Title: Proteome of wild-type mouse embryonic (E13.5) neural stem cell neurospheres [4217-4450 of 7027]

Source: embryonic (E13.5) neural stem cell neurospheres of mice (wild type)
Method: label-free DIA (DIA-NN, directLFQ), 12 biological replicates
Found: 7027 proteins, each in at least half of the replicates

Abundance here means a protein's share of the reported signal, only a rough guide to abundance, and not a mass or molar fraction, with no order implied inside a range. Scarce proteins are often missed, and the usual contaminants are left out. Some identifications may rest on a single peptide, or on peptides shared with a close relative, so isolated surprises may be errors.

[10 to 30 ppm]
Aatf (Protein AATF); Abcc2 (ATP-binding cassette sub-family C member 2); Acot8 (Acyl-coenzyme A thioesterase 8); Actr3b (Actin-related protein 3B); Actr6 (Actin-related protein 6); Ak6 (Adenylate kinase isoenzyme 6); Angel2 (Protein angel homolog 2); Ankib1 (Ankyrin repeat and IBR domain-containing protein 1); Ano8 (Anoctamin-8); Arhgef10 (Rho guanine nucleotide exchange factor 10); Arhgef10l (Rho guanine nucleotide exchange factor 10-like protein).
Arid4b (AT-rich interactive domain-containing protein 4B); Arl10 (ADP-ribosylation factor-like protein 10); Armcx4 (Armadillo repeat containing, X-linked 4); Atp12a (Potassium-transporting ATPase alpha chain 2); Atp2b4 (Plasma membrane calcium-transporting ATPase 4); B3glct (Beta-1,3-glucosyltransferase); B4gat1 (Beta-1,4-glucuronyltransferase 1); Bltp2 (Bridge-like lipid transfer protein family member 2); Brap (BRCA1-associated protein); Caskin1 (Caskin-1); Castor2 (Cytosolic arginine sensor for mTORC1 subunit 2).
Ccnb1 (G2/mitotic-specific cyclin-B1); Ccnk (Cyclin-K); Ccny (Cyclin-Y); Cdyl (Chromodomain Y-like protein); Chmp6 (Charged multivesicular body protein 6); Chuk (Inhibitor of nuclear factor kappa-B kinase subunit alpha); Cln5 (Bis(monoacylglycero)phosphate synthase CLN5); Clspn (Claspin); Clstn3 (Calsyntenin-3); Clta (Clathrin light chain A); Commd1 (COMM domain-containing protein 1).
Cox20 (Cytochrome c oxidase assembly protein COX20, mitochondrial); Cpsf4 (Cleavage and polyadenylation specificity factor subunit 4); Crbn (Protein cereblon); Cstf2 (Cleavage stimulation factor subunit 2); Ctsf (Cathepsin F); Ctso (Cathepsin O); Ctu2 (Cytoplasmic tRNA 2-thiolation protein 2); Dcaf11 (DDB1- and CUL4-associated factor 11); Ddx52 (Probable ATP-dependent RNA helicase DDX52); Decr2 (Peroxisomal 2,4-dienoyl-CoA reductase [(3E)-enoyl-CoA-producing]); Dera (Deoxyribose-phosphate aldolase).
Dgki (Diacylglycerol kinase iota); Dguok (Deoxyguanosine kinase, mitochondrial); Dimt1 (Dimethyladenosine transferase); Dlgap5 (Disks large-associated protein 5); Dock11 (Dedicator of cytokinesis protein 11); Dpp9 (Dipeptidyl peptidase 9); Dtd2 (D-aminoacyl-tRNA deacylase 2); Ears2 (Nondiscriminating glutamyl-tRNA synthetase EARS2, mitochondrial); Efr3a (Protein EFR3 homolog A); Eif4enif1 (Eukaryotic translation initiation factor 4E transporter); Elavl4 (ELAV-like protein 4).
Elp5 (Elongator complex protein 5); Endod1 (Endonuclease domain-containing 1 protein); Ephb2 (Ephrin type-B receptor 2); Eral1 (GTPase Era, mitochondrial); Ercc4 (DNA repair endonuclease XPF); Ercc6l (DNA excision repair protein ERCC-6-like); Fam169a (Soluble lamin-associated protein of 75 kDa); Fbxo38 (F-box only protein 38); Fermt1/Fermt2 (Fermitin family homolog 1); Filip1 (Filamin-A-interacting protein 1); Fitm2 (Acyl-coenzyme A diphosphatase FITM2).
Fntb (Protein farnesyltransferase subunit beta); Frmd4a (FERM domain-containing protein 4A); Garre1 (Granule associated Rac and RHOG effector 1); Ggcx (Vitamin K-dependent gamma-carboxylase); Glcci1 (Glucocorticoid-induced transcript 1 protein); Gle1 (mRNA export factor GLE1); Gprasp1 (G-protein coupled receptor-associated sorting protein 1); Gria3 (Glutamate receptor 3); Grik2 (Glutamate receptor ionotropic, kainate 2); Grip1 (Glutamate receptor-interacting protein 1); Haghl (Hydroxyacylglutathione hydrolase-like protein).
Hebp1 (Heme-binding protein 1); Hmbox1 (Homeobox-containing protein 1); Hspg2 (Basement membrane-specific heparan sulfate proteoglycan core protein); Ift25 (Intraflagellar transport protein 25 homolog); Ing4 (Inhibitor of growth protein 4); Irf2bpl (Probable E3 ubiquitin-protein ligase IRF2BPL); Irs2 (Insulin receptor substrate 2); Katnal1 (Katanin p60 ATPase-containing subunit A-like 1); Katnb1 (Katanin p80 WD40 repeat-containing subunit B1); Kbtbd2 (Kelch repeat and BTB domain-containing protein 2); Kdsr (3-ketodihydrosphingosine reductase).
Klc3 (Kinesin light chain 3); Klhl13 (Kelch-like protein 13); Klhl9 (Kelch-like protein 9); Kmt2a (Histone-lysine N-methyltransferase 2A); Kntc1 (Kinetochore-associated protein 1); L2hgdh (L-2-hydroxyglutarate dehydrogenase, mitochondrial); Lamb1 (Laminin subunit beta-1); Lamb2 (Laminin subunit beta-2); Lgmn (Legumain); Llph (Protein LLP homolog); Lpin1 (Phosphatidate phosphatase LPIN1).
Ltv1 (Protein LTV1 homolog); Man1a2 (Mannosyl-oligosaccharide 1,2-alpha-mannosidase IB); Maob (Amine oxidase [flavin-containing] B); Mapk14 (Mitogen-activated protein kinase 14); Mapkapk2 (MAP kinase-activated protein kinase 2); Mbnl2 (Muscleblind-like protein 2); Mcrip1 (Mapk-regulated corepressor-interacting protein 1); Mcur1 (Mitochondrial calcium uniporter regulator 1); Mettl14 (N(6)-adenosine-methyltransferase non-catalytic subunit METTL14); Mmd2 (Monocyte to macrophage differentiation factor 2); Mocs2 (Molybdopterin synthase catalytic subunit).
Mterf2 (Transcription termination factor 2, mitochondrial); Mtmr9 (Myotubularin-related protein 9); Nabp2 (SOSS complex subunit B1); Nanp (N-acylneuraminate-9-phosphatase); Ncoa1 (Nuclear receptor coactivator 1); Ncoa2 (Nuclear receptor coactivator 2); Ndc80 (Kinetochore protein NDC80 homolog); Ndufab1 (Acyl carrier protein, mitochondrial); Nedd1 (Protein NEDD1); Nf2 (Merlin); Nfix (Nuclear factor 1 X-type).
Nol8 (Nucleolar protein 8); Nosip (Nitric oxide synthase-interacting protein); Nr2c2 (Nuclear receptor subfamily 2 group C member 2); Nrbp2 (Nuclear receptor-binding protein 2); Ntan1 (Protein N-terminal asparagine amidohydrolase); Nudt13 (NAD(P)H pyrophosphatase NUDT13, mitochondrial); Nudt19 (Acyl-coenzyme A diphosphatase NUDT19); Nup62 (Nuclear pore glycoprotein p62); Nusap1 (Nucleolar and spindle-associated protein 1); Oard1 (ADP-ribose glycohydrolase OARD1); Oplah (5-oxoprolinase).
Padi2 (Protein-arginine deiminase type-2); Pan3 (PAN2-PAN3 deadenylation complex subunit Pan3); Parp2 (Poly [ADP-ribose] polymerase 2); Pars2 (Probable proline--tRNA ligase, mitochondrial); Pbdc1 (Protein PBDC1); Pde4d (3',5'-cyclic-AMP phosphodiesterase 4D); Pfdn5 (Prefoldin subunit 5); Phf8/Phf2 (Histone lysine demethylase PHF8); Pigx (GPI alpha-1,4-mannosyltransferase I, stabilizing subunit); Pik3r1 (Phosphatidylinositol 3-kinase regulatory subunit alpha); Pip4k2c (Phosphatidylinositol 5-phosphate 4-kinase type-2 gamma).
Pnisr (Arginine/serine-rich protein PNISR); Pnkd (Probable thioesterase PNKD); Pola2 (DNA polymerase alpha subunit B); Polr1d (DNA-directed RNA polymerases I and III subunit RPAC2); Pomgnt1 (Protein O-linked-mannose beta-1,2-N-acetylglucosaminyltransferase 1); Pop4 (Ribonuclease P protein subunit p29); Ppm1f (Protein phosphatase 1F); Ppp1r9a (Neurabin-1); Ppp2r2d (Serine/threonine-protein phosphatase 2A 55 kDa regulatory subunit B delta isoform); Prepl (Prolyl endopeptidase-like); Prkd3 (Serine/threonine-protein kinase D3).
Prnp (Major prion protein); Prpf40b (Pre-mRNA-processing factor 40 homolog B); Ptgfrn (Prostaglandin F2 receptor negative regulator); Ptms (Parathymosin); Pts (6-pyruvoyl tetrahydrobiopterin synthase); Q922M7 (Ashwin); Rab23 (Ras-related protein Rab-23); Rap2a (Ras-related protein Rap-2a); Rapgef1 (CRK SH3-binding GNRP); Rbfox2 (RNA binding protein fox-1 homolog 2); Rbpj (Recombining binding protein suppressor of hairless).
Reep2 (Receptor expression-enhancing protein 2); Rfx1 (MHC class II regulatory factor RFX1); Romo1 (Reactive oxygen species modulator 1); Rtkn (Rhotekin); Rusf1 (RUS family member 1); Sap130 (Histone deacetylase complex subunit SAP130); Saraf (Store-operated calcium entry-associated regulatory factor); Scly (Selenocysteine lyase); Sdad1 (Protein SDA1 homolog); Serf2 (Small EDRK-rich factor 2); Sesn3 (Sestrin-3).
Setd2 (Histone-lysine N-methyltransferase SETD2); Sirt5 (NAD-dependent protein deacylase sirtuin-5, mitochondrial); Smg8 (Nonsense-mediated mRNA decay factor SMG8); Smpdl3b (Acid sphingomyelinase-like phosphodiesterase 3b); Smyd2 (N-lysine methyltransferase SMYD2); Snap29 (Synaptosomal-associated protein 29); Snx8 (Sorting nexin-8); Spry4 (Protein sprouty homolog 4); Sqor (Sulfide:quinone oxidoreductase, mitochondrial); Srr (Serine racemase); Stambpl1 (AMSH-like protease).
Stard4 (StAR-related lipid transfer protein 4); Stim1 (Stromal interaction molecule 1); Stk25 (Serine/threonine-protein kinase 25); Stx2 (Syntaxin-2); Sugp1 (SURP and G-patch domain-containing protein 1); Sulf2 (Extracellular sulfatase Sulf-2); Tbc1d24 (TBC1 domain family member 24); Telo2 (Telomere length regulation protein TEL2 homolog); Terf2ip (Telomeric repeat-binding factor 2-interacting protein 1); Thoc7 (THO complex subunit 7 homolog); Timeless (Protein timeless homolog).
Timmdc1 (Complex I assembly factor TIMMDC1, mitochondrial); Tm9sf1 (Transmembrane 9 superfamily member 1); Tmcc1 (Transmembrane and coiled-coil domains protein 1); Tmem65 (Transmembrane protein 65); Tmem97 (Sigma intracellular receptor 2); Tmf1 (TATA element modulatory factor); Tor1a (Torsin-1A); Tor2a (Torsin-2A); Trappc2 (Trafficking protein particle complex subunit 2); Trappc3 (Trafficking protein particle complex subunit 3); Trappc5 (Trafficking protein particle complex subunit 5).
Trmt61a (tRNA (adenine(58)-N(1))-methyltransferase catalytic subunit TRMT61A); Tsen34 (tRNA-splicing endonuclease subunit Sen34); Tssc4 (U5 small nuclear ribonucleoprotein TSSC4); Tut1 (Speckle targeted PIP5K1A-regulated poly(A) polymerase); Uaca (Uveal autoantigen with coiled-coil domains and ankyrin repeats); Ube2q1 (Ubiquitin-conjugating enzyme E2 Q1); Ubp1 (Upstream-binding protein 1); Ugt8 (2-hydroxyacylsphingosine 1-beta-galactosyltransferase); Uhrf2 (E3 ubiquitin-protein ligase UHRF2); Usp48 (Ubiquitin carboxyl-terminal hydrolase 48); Vat1l (Synaptic vesicle membrane protein VAT-1 homolog-like).
Vma21 (Vacuolar ATPase assembly integral membrane protein Vma21); Wdr4 (tRNA (guanine-N(7)-)-methyltransferase non-catalytic subunit WDR4); Wdr41 (WD repeat-containing protein 41); Wdr45 (WD repeat domain phosphoinositide-interacting protein 4); Xpo6 (Exportin-6); Zcchc24 (Zinc finger CCHC domain-containing protein 24); Zfp512b; Zfyve1 (Zinc finger FYVE domain-containing protein 1); Zhx2 (Zinc fingers and homeoboxes protein 2); Zmiz1 (Zinc finger MIZ domain-containing protein 1); Znf385a (Zinc finger protein 385A).
Znf768 (Zinc finger protein 768); Zng1 (Zinc-regulated GTPase metalloprotein activator 1); Zyg11b (Protein zyg-11 homolog B).